Annexin (XELAEV_18005622mg), Xenopus laevis

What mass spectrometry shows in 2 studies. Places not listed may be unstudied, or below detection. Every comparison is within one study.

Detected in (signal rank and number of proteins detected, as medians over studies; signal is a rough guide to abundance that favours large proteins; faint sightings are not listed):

- oocytes  #180 of 5100 (1 study)
- D11 blastomere  #130 of 430 (1 study)

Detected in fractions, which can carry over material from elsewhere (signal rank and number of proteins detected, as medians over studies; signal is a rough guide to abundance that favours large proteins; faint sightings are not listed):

- D11 blastomere, aspirated subcellular portion  #170 of 1200 (1 study)